== pdcl3 Phosducin-like protein 3, Danio rerio ==

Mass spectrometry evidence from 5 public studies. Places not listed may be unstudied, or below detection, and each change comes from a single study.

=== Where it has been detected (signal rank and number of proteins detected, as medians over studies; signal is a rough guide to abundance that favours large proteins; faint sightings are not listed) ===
embryo — #1400 of 7700 (1 study)
larval trunk — #1300 of 5700 (1 study)
retina — #740 of 1300 (1 study)
PAC2 cells — #2100 of 6400 (1 study)
larva — #3200 of 6000 (1 study)

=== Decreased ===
zebrafish PAC2 embryonic cell line cultured cells; day 28 (late stationary phase) vs day 4 (early exponential phase): 2.1x (n=3)
zebrafish PAC2 embryonic cell line cultured cells; day 18 (early stationary phase) vs day 7 (mid-exponential phase): 2.3x (n=3)